## Map3k21 – Mitogen-activated protein kinase kinase kinase 21, Mus musculus

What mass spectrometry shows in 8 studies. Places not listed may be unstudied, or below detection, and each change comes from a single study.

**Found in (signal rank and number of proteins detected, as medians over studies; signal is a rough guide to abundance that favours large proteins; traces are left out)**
  cortical GFP-negative cells	no. 1000 of 4700 (1 study)
  nucleus pulposus	no. 2800 of 4300 (1 study)
  testis	no. 4700 of 8900 (2 studies, 4400 to 5000)
  thalamus	no. 5900 of 8800 (1 study)

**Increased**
  DSS colitis day 10 vs healthy — decellularized extracellular matrix of colon from mice — 4.3-fold (n=5)
  DSS colitis day 38 vs healthy — decellularized extracellular matrix of colon from mice — 5.2-fold (n=5)
  DSS colitis day 80 vs healthy — decellularized extracellular matrix of colon from mice — 3.1-fold (n=5)
  cycloheximide vs none, during 4.5 h anti-CD3 restimulation, Usp30 knockout — in vitro activated cytotoxic T lymphocytes from mouse, maintained in IL-2 — 1.7-fold (n=4)

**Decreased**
  Erk1 R84H vs wild-type Erk1, day 3 — NIH3T3 mouse fibroblast stable clones expressing human Erk1 — 3.4-fold (n=3)
  day 3 vs day 1 after plating, Erk1 R84H — NIH3T3 mouse fibroblast stable clones expressing human Erk1 — 3-fold (n=3)

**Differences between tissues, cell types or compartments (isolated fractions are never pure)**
  GFP-positive interneurons vs GFP-negative cells, both sham — Mus musculus — 2.4-fold lower (n=6)